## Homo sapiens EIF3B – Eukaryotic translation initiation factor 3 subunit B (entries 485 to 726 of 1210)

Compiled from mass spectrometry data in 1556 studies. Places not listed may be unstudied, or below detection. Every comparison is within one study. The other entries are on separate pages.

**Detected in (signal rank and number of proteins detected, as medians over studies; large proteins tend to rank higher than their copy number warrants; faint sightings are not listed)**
- epidermis [#430 of 2100 (4 studies, 180 to 700)]
- leukemic stem/progenitor cells [#840 of 7800 (1 study)]
- bone marrow plasma cells [#670 of 4900 (2 studies, 550 to 790)]
- HSMM-C3 cells [#610 of 4100 (1 study)]
- dermal fibroblasts [#700 of 5300 (10 studies, middle half 490 to 1200)]
- liver metastasis [#800 of 7000 (1 study)]
- neuroepithelial stem cells [#550 of 3200 (1 study)]
- skin organoid epidermis [#810 of 7100 (1 study)]
- prostate tumor xenograft [#370 of 1500 (1 study)]
- cardiac microtissue [#550 of 3300 (1 study)]
- LN-18 cells [#460 of 2300 (1 study)]
- transplanted colon organoids [#660 of 4700 (1 study)]
- ovarian carcinoma [#640 of 4400 (1 study)]
- kidney endothelial cells [#890 of 8500 (1 study)]
- IGROV1 cells [#700 of 5200 (1 study)]
- stem cell-derived cardiomyocyte aggregates [#610 of 4000 (1 study)]
- Huh7 xenograft tumor (Homo sapiens with Mus musculus) [#650 of 4400 (1 study)]
- bone marrow [#600 of 3800 (2 studies, 490 to 720)]
- coronary artery endothelial cells [#610 of 3900 (4 studies, 220 to 740)]
- colon organoids [#570 of 3300 (3 studies, 280 to 640)]
- H1944 cells [#510 of 2700 (1 study)]
- T24 cells [#540 of 3000 (3 studies, 400 to 800)]
- pancreatic islets [#670 of 4700 (3 studies, 670 to 880)]
- OSU-CLL cells [#290 of 840 (1 study)]
- mobilized peripheral blood CD34+ cells [#900 of 8300 (1 study)]
- granulosa cells [#630 of 4000 (4 studies, 530 to 1100)]
- podocytes [#510 of 2700 (2 studies, 490 to 530)]
- skeletal muscle myotubes [#580 of 3400 (2 studies, 260 to 900)]
- KMS-34 cells [#680 of 4700 (1 study)]
- OMM2.3 cells [#570 of 3300 (1 study)]
- metastatic pancreatic ductal adenocarcinoma tumor [#830 of 7000 (1 study)]
- MRC-5 cells [#600 of 3500 (3 studies, 440 to 600)]
- enteroids [#800 of 6300 (1 study)]
- pancreatic tumor epithelium [#570 of 3200 (1 study)]
- cartilage chondrocytes [#560 of 3100 (1 study)]
- CD4+ T cells [#720 of 5200 (4 studies, 560 to 1700)]
- vertebra bone marrow [#740 of 5400 (1 study)]
- HBLAK cells [#500 of 2400 (1 study)]
- Caco-2 cells [#680 of 4500 (7 studies, 220 to 1000)]
- SK-MEL-239 cells [#700 of 4700 (1 study)]
- synovial fibroblasts [#650 of 4100 (2 studies, 570 to 730)]
- lung endothelial cells [#940 of 8500 (1 study)]
- tumor [#810 of 6200 (1 study)]
- monocytes [#550 of 2900 (4 studies, 530 to 1000)]
- AMO-1 cells [#640 of 3900 (2 studies, 440 to 840)]
- regulatory T cells [#570 of 3100 (1 study)]
- bone marrow mesenchymal stromal cells [#720 of 4800 (2 studies, 630 to 810)]
- liver endothelial cells [#950 of 8400 (1 study)]
- NCI-H660 cells [#1000 of 9500 (1 study)]
- endothelial colony forming cells [#940 of 8300 (1 study)]
- RH36 cells [#680 of 4300 (1 study)]
- colorectal tumor [#660 of 4000 (5 studies, 460 to 1400)]
- cardiac endothelial cells [#960 of 8400 (1 study)]
- CD8+ T cells [#510 of 2400 (4 studies, 390 to 620)]
- hepatic stellate cells [#840 of 6400 (1 study)]
- cortical plate [#530 of 2600 (1 study)]
- myospheres [#520 of 2500 (1 study)]
- SUIT-2.028 cells [#440 of 1700 (1 study)]
- THP-1 macrophages [#730 of 4800 (8 studies, middle half 440 to 890)]
- THP-1 cells (Homo sapiens with Mycobacterium marinum) [#580 of 3100 (1 study)]
- BeWo b30 cells [#670 of 4000 (1 study)]
- colon goblet cells [#870 of 6800 (1 study)]
- macrophages [#640 of 3600 (2 studies, 470 to 810)]
- VCaP cells [#850 of 6300 (2 studies, 560 to 1100)]
- double-positive cells [#810 of 5800 (1 study)]
- neural stem cell spheroids [#550 of 2600 (1 study)]
- iPSC-derived midbrain progenitor cells [#880 of 6700 (1 study)]
- umbilical vein endothelial cells [#690 of 4100 (6 studies, 260 to 790)]
- blood outgrowth endothelial cells [#980 of 8300 (1 study)]
- HLE-B3 cells [#740 of 4600 (1 study)]
- SNU-387 cells [#860 of 6300 (2 studies, 740 to 980)]
- neurons [#820 of 5800 (1 study)]
- skin-derived mast cells [#700 of 4100 (1 study)]
- MKN45 cells [#540 of 2400 (1 study)]
- Merkel cell carcinoma xenograft tumor (Homo sapiens with Mus musculus) [#1100 of 11000 (1 study)]
- HK-2 cells [#740 of 4600 (2 studies, 460 to 1000)]
- HCC827 cells [#730 of 4500 (2 studies, 590 to 870)]
- NLF cells [#650 of 3600 (1 study)]
- colon mucosa [#670 of 3700 (4 studies, 460 to 790)]
- NIH:OVCAR-3 cells [#770 of 4900 (1 study)]
- CD3+ T cells [#610 of 3100 (1 study)]
- HCT-15 cells [#840 of 5900 (2 studies, 320 to 1400)]
- Caki-1 cells [#520 of 2200 (3 studies, 210 to 540)]
- blastocyst [#840 of 5800 (1 study)]
- MKN cells [#520 of 2200 (1 study)]
- Huh7 cells (Homo sapiens with Zika virus) [#480 of 1800 (1 study)]
- HFE145 cells [#550 of 2400 (1 study)]
- B cells [#600 of 2900 (3 studies, 310 to 610)]
- umbilical cord blood [#520 of 2200 (1 study)]
- pluripotent stem cell-derived neurons [#720 of 4100 (1 study)]
- chronic lymphocytic leukemia cells [#700 of 3800 (3 studies, 370 to 1200)]
- IMR-90 cells [#980 of 7500 (1 study)]
- pancreatic ductal adenocarcinoma xenograft (Homo sapiens with Mus musculus) [#600 of 2800 (1 study)]
- adipose-derived stem cells [#630 of 3100 (1 study)]
- OVSAHO cells [#810 of 5000 (1 study)]
- iPSC-derived microglia [#800 of 4800 (4 studies, 430 to 1200)]
- induced neurons [#880 of 5900 (5 studies, 110 to 1200)]
- glioblastoma cells [#690 of 3600 (7 studies, 220 to 1300)]
- adipocytes [#700 of 3700 (2 studies, 340 to 1100)]
- pancreatic stellate cells [#610 of 2800 (2 studies, 490 to 720)]
- conventional CD4+ T cells [#630 of 3000 (1 study)]
- HMC3 cells [#1000 of 8100 (2 studies, 430 to 1700)]
- OE19 cells [#660 of 3200 (1 study)]
- nasal mucosa [#740 of 4000 (1 study)]
- olfactory neuroepithelial cells [#630 of 2900 (1 study)]
- pelvis [#860 of 5400 (1 study)]
- cardiac fibroblasts [#670 of 3200 (2 studies, 500 to 830)]
- T-ALL cells [#820 of 4800 (2 studies, 560 to 1100)]
- SiHa cells [#450 of 1400 (1 study)]
- brown adipocytes [#660 of 3100 (1 study)]
- NUGC cells [#570 of 2200 (1 study)]
- kidney organoids [#740 of 3800 (2 studies, 620 to 870)]
- nasal epithelium ALI culture (Homo sapiens with Severe acute respiratory syndrome coronavirus 2) [#790 of 4300 (1 study)]
- upper respiratory tract swabs (Homo sapiens with Severe acute respiratory syndrome coronavirus 2) [#420 of 1200 (1 study)]
- brainstem organoids [#660 of 3000 (1 study)]
- colorectal adenoma [#870 of 5200 (2 studies, 580 to 1200)]
- midbrain organoids [#800 of 4400 (2 studies, 790 to 810)]
- QH cells [#720 of 3500 (1 study)]
- pancreatic β-like cell spheroids [#590 of 2400 (1 study)]
- esophagus [#640 of 2800 (6 studies, 360 to 840)]
- OVCAR-3 cells [#1000 of 7300 (3 studies, 620 to 1500)]
- skin [#720 of 3400 (11 studies, middle half 690 to 810)]
- nasal epithelium ALI culture [#800 of 4300 (1 study)]
- prostate cancer organoids [#1000 of 7100 (1 study)]
- D283 Med cells [#1200 of 9600 (1 study)]
- thyroid gland [#780 of 4000 (3 studies, 630 to 840)]
- lung [#700 of 3200 (10 studies, middle half 470 to 1000)]
- 3D bone model [#710 of 3300 (1 study)]
- SK-OV-3 cells [#820 of 4400 (4 studies, 550 to 1000)]
- oral squamous cell carcinoma [#840 of 4600 (1 study)]
- blood serum [#450 of 1300 (1 study)]
- IMR-32 cells [#700 of 3200 (1 study)]
- MDA-MB-436 cells [#500 of 1600 (1 study)]
- craniopharyngioma [#750 of 3600 (1 study)]
- NUGC-4 cells [#600 of 2300 (1 study)]
- HFF cells infected with parasites (Toxoplasma gondii with Homo sapiens) [#800 of 4000 (1 study)]
- colon [#830 of 4300 (9 studies, middle half 720 to 980)]
- breast tumor [#720 of 3200 (9 studies, middle half 540 to 770)]
- bone marrow stromal cells [#680 of 2800 (2 studies, 440 to 920)]
- pancreatic tumor [#920 of 5100 (4 studies, 860 to 1000)]
- cardiac organoids [#930 of 5200 (2 studies, 920 to 940)]
- pelvis bone marrow [#960 of 5500 (1 study)]
- reticulocytes [#440 of 1200 (1 study)]
- KGN cells [#850 of 4100 (3 studies, 580 to 950)]
- monocyte-derived dendritic cells [#610 of 2100 (1 study)]
- CaOV3 cells [#940 of 5000 (1 study)]
- bronchoalveolar lavage fluid (Homo sapiens with Severe acute respiratory syndrome coronavirus 2) [#360 of 720 (1 study)]
- anterior lens capsule [#990 of 5500 (1 study)]
- adrenal gland [#1100 of 6300 (3 studies, 480 to 1600)]
- low-grade serous ovarian carcinoma cell lines [#990 of 5500 (1 study)]
- SGBS preadipocytes [#680 of 2600 (1 study)]
- iPSC-derived dopaminergic neurons [#1300 of 8800 (1 study)]
- KURAMOCHI cells [#960 of 5100 (1 study)]
- EBC-1 cells [#960 of 5000 (2 studies, 930 to 990)]
- bone marrow mesenchymal progenitor cells [#800 of 3500 (1 study)]
- iPSC-derived macrophages [#920 of 4500 (4 studies, 590 to 1100)]
- embryo [#470 of 1200 (1 study)]
- primary hepatocytes [#960 of 4900 (3 studies, 870 to 1200)]
- LX-2 cells [#1200 of 7300 (2 studies, 1100 to 1200)]
- intermediate monocytes [#880 of 4100 (1 study)]
- articular chondrocytes [#1200 of 7200 (1 study)]
- microglia [#1200 of 7200 (1 study)]
- skin mast cells [#740 of 2900 (1 study)]
- kidney cortex [#770 of 3100 (3 studies, 330 to 1300)]
- adipose tissue mast cells [#750 of 3000 (1 study)]
- patient-derived glioblastoma cells [#880 of 4100 (1 study)]
- OCI-AML2 cells [#920 of 4400 (2 studies, 350 to 1500)]
- testis [#860 of 3900 (2 studies, 600 to 1100)]
- exocrine pancreas parenchyma [#690 of 2500 (1 study)]
- endometrial stromal cells [#500 of 1300 (1 study)]
- Huh7 cells (Homo sapiens with Poliovirus) [#590 of 1800 (1 study)]
- CHME3 cells [#860 of 3800 (1 study)]
- differentiated neurons [#800 of 3200 (1 study)]
- tumor interstitial fluid [#670 of 2200 (1 study)]
- ocular surface [#560 of 1600 (1 study)]
- lens [#420 of 880 (2 studies, 410 to 440)]
- HMEC-1 cells [#820 of 3300 (1 study)]
- HFF-1 cells (Homo sapiens with Monkeypox virus) [#780 of 3000 (1 study)]
- colon submucosa/wall [#780 of 3000 (1 study)]
- hepatic progenitor cells [#820 of 3400 (1 study)]
- paraganglioma [#840 of 3500 (1 study)]
- HFE cells [#590 of 1700 (1 study)]
- CuFi-5 cells [#870 of 3700 (1 study)]
- jejunal enteroids [#1200 of 6700 (1 study)]
- ovary [#860 of 3600 (2 studies, 850 to 880)]
- intestinal epithelial cell monolayers [#1100 of 5500 (1 study)]
- honeycomb cyst airway [#860 of 3500 (1 study)]
- monocyte-derived macrophages [#1000 of 5000 (8 studies, middle half 650 to 1200)]
- urinary bladder [#810 of 3100 (2 studies, 160 to 1500)]
- ileum [#870 of 3500 (1 study)]
- skin tumor [#1200 of 6500 (1 study)]
- spleen [#840 of 3200 (1 study)]
- pancreatic ductal adenocarcinoma cells [#560 of 1400 (1 study)]
- tumor-associated macrophages [#1000 of 4700 (2 studies, 640 to 1400)]
- iPSC-derived astrocytes [#1200 of 6800 (4 studies, 450 to 1700)]
- tonsil [#890 of 3600 (2 studies)]
- bile duct [#1000 of 4600 (1 study)]
- LGG275 astrocytoma cells [#1100 of 5300 (1 study)]
- Purkinje cells [#860 of 3400 (1 study)]
- pheochromocytoma cells [#900 of 3600 (1 study)]
- liver spheroids [#900 of 3600 (2 studies, 860 to 940)]
- pancreas [#890 of 3600 (6 studies, 490 to 1300)]
- pancreatic cancer cell lines [#890 of 3500 (1 study)]
- SCC-25 cells [#860 of 3300 (1 study)]
- vertebra [#1100 of 5700 (1 study)]
- epidermal keratinocytes [#820 of 2900 (3 studies, 640 to 850)]
- dentate gyrus [#1100 of 4900 (1 study)]
- mitral valve [#830 of 3000 (1 study)]
- Huh7 cells (Homo sapiens with Dengue virus) [#650 of 1800 (1 study)]
- esophageal epithelium [#760 of 2500 (1 study)]
- frontal lobe [#830 of 3000 (1 study)]
- cytotrophoblast progenitor cells [#830 of 2900 (1 study)]
- placenta [#600 of 1500 (2 studies, 400 to 810)]
- ReN-derived astrocytes [#750 of 2300 (1 study)]
- SU-DIPGXIII cells [#800 of 2600 (1 study)]
- brain organoids (Homo sapiens with Oropouche virus) [#1100 of 5200 (1 study)]
- HEL cells [#1200 of 5500 (1 study)]
- heart left ventricle [#1000 of 4300 (4 studies, 650 to 2000)]
- cortical neurons [#740 of 2200 (1 study)]
- sonicate fluid [#830 of 2700 (1 study)]
- monocyte-derived mature dendritic cells (Homo sapiens with Human alphaherpesvirus 2) [#990 of 3900 (1 study)]
- breast lobules [#480 of 900 (1 study)]
- skull bone marrow [#1100 of 4300 (1 study)]
- perirhinal cortex [#1100 of 4900 (1 study)]
- germinal vesicle oocytes [#1300 of 6000 (1 study)]
- monocyte-derived mature dendritic cells [#1000 of 3900 (1 study)]
- HCC1937 cells [#1000 of 4100 (1 study)]
- C3A cells [#950 of 3400 (1 study)]
- appendix [#730 of 2000 (1 study)]
- air-liquid interface bronchial epithelial cultures (Homo sapiens with Rhinovirus C) [#710 of 1900 (1 study)]
- mature monocyte-derived dendritic cells (Homo sapiens with human herpesvirus 1) [#1000 of 3800 (1 study)]
- subcutaneous adipose tissue [#1000 of 3900 (3 studies, 830 to 2500)]
- ascending colon [#780 of 2300 (1 study)]
- endometrium [#1000 of 4000 (1 study)]
- chorionic villi [#650 of 1500 (1 study)]
- retina [#1100 of 4100 (2 studies, 760 to 1400)]
- prefrontal cortex [#1500 of 8500 (1 study)]
- skull [#1100 of 4200 (2 studies, 960 to 1200)]
- olfactory mucosa [#970 of 3300 (1 study)]
- kidney tubules [#1200 of 5000 (1 study)]
- OV231 cells [#1400 of 7200 (1 study)]
- CA1 region of hippocampus [#1200 of 5300 (1 study)]